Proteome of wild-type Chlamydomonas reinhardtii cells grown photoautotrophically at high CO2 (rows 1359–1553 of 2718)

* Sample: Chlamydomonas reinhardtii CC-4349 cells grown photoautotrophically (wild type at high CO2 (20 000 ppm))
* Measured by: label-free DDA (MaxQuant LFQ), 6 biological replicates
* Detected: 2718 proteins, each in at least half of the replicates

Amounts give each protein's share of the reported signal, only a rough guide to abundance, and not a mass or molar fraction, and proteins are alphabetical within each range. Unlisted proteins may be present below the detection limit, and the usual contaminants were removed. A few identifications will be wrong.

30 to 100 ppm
* CHLRE_01g001550v5, Translation initiation factor IF-3
* CHLRE_01g013350v5, Uncharacterized protein
* CHLRE_01g019200v5, Uncharacterized protein
* CHLRE_01g020950v5, Ribosome biogenesis regulatory protein
* CHLRE_01g028200v5, RNA helicase
* CHLRE_01g028550v5, OTU domain-containing protein
* CHLRE_01g029450v5, FACT complex subunit SSRP1
* CHLRE_01g030550v5, UBA domain-containing protein
* CHLRE_01g032600v5, Uncharacterized protein
* CHLRE_01g032650v5, Transaldolase
* CHLRE_01g058886v5, Uncharacterized protein
* CHLRE_02g074650v5, ACB domain-containing protein
* CHLRE_02g074950v5, PhoD-like phosphatase domain-containing protein
* CHLRE_02g077100v5, Glutamate--cysteine ligase
* CHLRE_02g078100v5, Eukaryotic translation initiation factor 5B
* CHLRE_02g080350v5, Ubiquitin carboxyl-terminal hydrolase
* CHLRE_02g085950v5, Uncharacterized protein
* CHLRE_02g087600v5, Uncharacterized protein
* CHLRE_02g094100v5, Thioredoxin domain-containing protein
* CHLRE_02g098800v5, Endoplasmic reticulum resident protein 29 C-terminal domain-containing protein
* CHLRE_02g107150v5, Uncharacterized protein
* CHLRE_02g108900v5, EF-hand domain-containing protein
* CHLRE_02g111800v5, Uncharacterized protein
* CHLRE_02g143650v5, Uncharacterized protein
* CHLRE_03g144847v5, Pyruvate kinase
* CHLRE_03g145247v5, Uncharacterized protein
* CHLRE_03g145547v5, NADH-cytochrome b5 reductase
* CHLRE_03g145727v5, tyrosine--tRNA ligase
* CHLRE_03g150300v5, EF-hand domain-containing protein
* CHLRE_03g155300v5, Pherophorin domain-containing protein
* CHLRE_03g162550v5, Nucleoside phosphorylase domain-containing protein
* CHLRE_03g165000v5, Translation factor GUF1 homolog, chloroplastic
* CHLRE_03g167051v5, glutaminase
* CHLRE_03g178450v5, Protein groES
* CHLRE_03g180800v5, Histone deacetylase interacting domain-containing protein
* CHLRE_03g184700v5, Peptidase C14 caspase domain-containing protein
* CHLRE_03g189300v5, Plastid lipid-associated protein/fibrillin conserved domain-containing protein
* CHLRE_03g197650v5, Plastid lipid-associated protein/fibrillin conserved domain-containing protein
* CHLRE_03g206929v5, Peptidase M50 domain-containing protein
* CHLRE_03g213313v5, Uncharacterized protein
* CHLRE_03g213425v5, Uncharacterized protein
* CHLRE_04g217904v5, Uncharacterized protein
* CHLRE_04g217955v5, phosphoserine phosphatase
* CHLRE_05g230850v5, Uncharacterized protein
* CHLRE_05g232750v5, non-specific serine/threonine protein kinase
* CHLRE_05g241850v5, ATP citrate synthase
* CHLRE_06g249300v5, Actin-related protein
* CHLRE_06g250950v5, Uncharacterized protein
* CHLRE_06g252450v5, Uncharacterized protein
* CHLRE_06g254400v5, fumarate hydratase
* CHLRE_06g259450v5, Uncharacterized protein
* CHLRE_06g260950v5, Uncharacterized protein
* CHLRE_06g262850v5, Uncharacterized protein
* CHLRE_06g267100v5, Signal recognition particle subunit SRP68
* CHLRE_06g270950v5, BZIP domain-containing protein
* CHLRE_06g273050v5, Uncharacterized protein
* CHLRE_06g273413v5, SAM-dependent MTase RsmB/NOP-type domain-containing protein
* CHLRE_06g273500v5, Apyrase
* CHLRE_06g275450v5, Protein kinase domain-containing protein
* CHLRE_06g278097v5, Uncharacterized protein
* CHLRE_06g278117v5, Haloacid dehalogenase
* CHLRE_06g278168v5, Fe/B12 periplasmic-binding domain-containing protein
* CHLRE_06g278169v5, Uncharacterized protein
* CHLRE_06g278236v5, Methyltransferase type 11 domain-containing protein
* CHLRE_06g279850v5, NAD(P)-binding domain-containing protein
* CHLRE_06g284550v5, NusG-like N-terminal domain-containing protein
* CHLRE_06g290100v5, Syntaxin 6
* CHLRE_06g292000v5, VHS domain-containing protein
* CHLRE_06g308900v5, Bacterial surface antigen (D15) domain-containing protein
* CHLRE_07g315750v5, Ketoreductase domain-containing protein
* CHLRE_07g318350v5, Uncharacterized protein
* CHLRE_07g319300v5, Uncharacterized protein
* CHLRE_07g339050v5, Uncharacterized protein
* CHLRE_07g341850v5, Translation initiation factor IF-2, chloroplastic
* CHLRE_07g344350v5, signal peptidase I
* CHLRE_07g345500v5, Uncharacterized protein
* CHLRE_07g347050v5, EF-hand domain-containing protein
* CHLRE_07g352800v5, tRNA ligase phosphodiesterase domain-containing protein
* CHLRE_08g365851v5, Uncharacterized protein
* CHLRE_08g370450v5, GrpE protein homolog
* CHLRE_08g370850v5, UBC core domain-containing protein
* CHLRE_08g372000v5, Uncharacterized protein
* CHLRE_08g372800v5, Splicing factor 3B subunit 3
* CHLRE_08g378000v5, DFDF domain-containing protein
* CHLRE_09g386700v5, Kinesin-like protein
* CHLRE_09g388750v5, SAC domain-containing protein
* CHLRE_09g391949v5, Splicing factor U2af large subunit
* CHLRE_09g394251v5, Sperm-associated antigen 6
* CHLRE_09g394399v5, Sas10 C-terminal domain-containing protein
* CHLRE_09g394547v5, CBM20 domain-containing protein
* CHLRE_09g394954v5, VTT domain-containing protein
* CHLRE_09g396326v5, GYF domain-containing protein
* CHLRE_09g396650v5, Phosphate acetyltransferase
* CHLRE_09g402300v5, Uncharacterized protein
* CHLRE_09g403800v5, Uncharacterized protein
* CHLRE_09g415600v5, CBM20 domain-containing protein
* CHLRE_10g418950v5, Kinesin motor domain-containing protein
* CHLRE_10g420700v5, Uncharacterized protein
* CHLRE_10g422000v5, tRNA (guanine(26)-N(2))-dimethyltransferase
* CHLRE_10g429150v5, anthranilate phosphoribosyltransferase
* CHLRE_10g444800v5, Uncharacterized protein
* CHLRE_10g453450v5, Small nuclear ribonucleoprotein Sm D2
* CHLRE_11g467350v5, Acyl-coenzyme A oxidase
* CHLRE_11g467531v5, Flagellar associated protein
* CHLRE_11g467550v5, Dihydroorotase, mitochondrial
* CHLRE_11g467612v5, Arsenite methyltransferase
* CHLRE_11g467767v5, NADH dehydrogenase [ubiquinone] 1 alpha subcomplex subunit 12
* CHLRE_11g467773v5, Uncharacterized protein
* CHLRE_11g478240v5, COP9 signalosome complex subunit 4
* CHLRE_11g481000v5, Protein kinase domain-containing protein
* CHLRE_12g485550v5, hydroxymethylglutaryl-CoA lyase
* CHLRE_12g488850v5, Clathrin adaptor alpha/beta/gamma-adaptin appendage Ig-like subdomain domain-containing protein
* CHLRE_12g494100v5, Uncharacterized protein
* CHLRE_12g502200v5, Translation initiation factor eIF2B subunit epsilon
* CHLRE_12g507400v5, Long-chain-fatty-acid--CoA ligase
* CHLRE_12g508050v5, ARID domain-containing protein
* CHLRE_12g518650v5, 3-beta hydroxysteroid dehydrogenase/isomerase domain-containing protein
* CHLRE_12g519900v5, Mur ligase central domain-containing protein
* CHLRE_12g522350v5, Tryptophan--tRNA ligase, cytoplasmic
* CHLRE_12g522450v5, Uncharacterized protein
* CHLRE_12g524400v5, HP domain-containing protein
* CHLRE_12g533050v5, CP-type G domain-containing protein
* CHLRE_12g533351v5, Uncharacterized protein
* CHLRE_12g538100v5, Uncharacterized protein
* CHLRE_12g539100v5, RNA helicase
* CHLRE_12g541800v5, Prolyl endopeptidase
* CHLRE_12g549100v5, RRM domain-containing protein
* CHLRE_12g555150v5, Putative NADH:ubiquinone oxidoreductase 17.8 kDa subunit
* CHLRE_12g555550v5, Gelsolin-like domain-containing protein
* CHLRE_12g556250v5, Uncharacterized protein
* CHLRE_12g558450v5, spermidine synthase
* CHLRE_12g561000v5, PPIase cyclophilin-type domain-containing protein
* CHLRE_13g571700v5, Calcium-dependent protein kinase
* CHLRE_13g577900v5, Chromatin target of PRMT1 protein C-terminal domain-containing protein
* CHLRE_13g578650v5, NAD(P)-binding domain-containing protein
* CHLRE_13g579950v5, ER membrane protein complex subunit 2
* CHLRE_14g608800v5, Chlorophyll b reductase
* CHLRE_14g614100v5, Dolichyl-diphosphooligosaccharide--protein glycosyltransferase 48 kDa subunit
* CHLRE_14g620702v5, Pherophorin domain-containing protein
* CHLRE_14g624201v5, Thioredoxin domain-containing protein
* CHLRE_14g624350v5, Cyanobacterial-type MPBQ/MSBQ methyltransferase
* CHLRE_14g631600v5, Pyrroline-5-carboxylate reductase catalytic N-terminal domain-containing protein
* CHLRE_15g636750v5, Glutathione S-transferase
* CHLRE_15g641000v5, RanBD1 domain-containing protein
* CHLRE_15g641750v5, CHY-type domain-containing protein
* CHLRE_16g657550v5, Uncharacterized protein
* CHLRE_16g661900v5, ATP-dependent RNA helicase
* CHLRE_16g666050v5, Saccharopine dehydrogenase NADP binding domain-containing protein
* CHLRE_16g670973v5, Uncharacterized protein
* CHLRE_16g674800v5, Plastid lipid-associated protein/fibrillin conserved domain-containing protein
* CHLRE_16g676450v5, Uncharacterized protein
* CHLRE_16g676650v5, AP-1 complex subunit gamma
* CHLRE_16g678000v5, Uncharacterized protein
* CHLRE_16g681900v5, CpSecY
* CHLRE_16g682900v5, ATP-dependent Clp protease proteolytic subunit
* CHLRE_16g685901v5, Importin N-terminal domain-containing protein
* CHLRE_16g687350v5, Acyl-coenzyme A oxidase
* CHLRE_16g688550v5, Uncharacterized protein
* CHLRE_16g689871v5, isoleucine--tRNA ligase
* CHLRE_17g697650v5, Prolyl endopeptidase
* CHLRE_17g703850v5, Uncharacterized protein
* CHLRE_17g708800v5, Glutathione synthetase
* CHLRE_17g717800v5, Nuclear pore protein
* CHLRE_17g719900v5, CBM20 domain-containing protein
* CHLRE_17g720450v5, Uncharacterized protein
* CHLRE_17g722650v5, Uncharacterized protein
* CHLRE_17g725301v5, RRM domain-containing protein
* CHLRE_17g727100v5, GYF domain-containing protein
* CHLRE_17g728100v5, Peptidase M20 dimerisation domain-containing protein
* CHLRE_17g734644v5, Squalene monooxygenase
* CHLRE_18g750047v5, Uncharacterized protein
* CHLRE_19g750597v5, Calcium-dependent protein kinase
* CHLRE_19g751247v5, ADP-ribosylation factor-like protein 2-binding protein
* Cre01.g065822_4532.1.p
* Cre02.g076900_4532.4.p
* Cre02.g082550_4532.4.p
* Cre02.g800236_4532.1.p
* Cre06.g251600_4532.1.p
* Cre06.g252000_4532.1.p
* Cre06.g252550_4532.2.p
* Cre09.g415850_4532.1.p
* Cre09.g801026_4532.3.p
* Cre09.g801076_4532.1.p
* Cre10.g449250_4532.1.p
* Cre12.g539000_4532.2.p
* Cre15.g801688_4532.1.p
* Cre15.g801811_4532.3.p
* CreCp.g802265_4532.1.p
* CreCp.g802298_4532.1.p
* DRC10, Dynein regulatory complex protein 10
* ERY2, Large ribosomal subunit protein uL22c
* IFT25, Intraflagellar transport protein 25
* LHCSR1, Light-harvesting complex stress-related protein 1, chloroplastic
* RSP1, Flagellar radial spoke protein 1
* RSP2, Flagellar radial spoke protein 2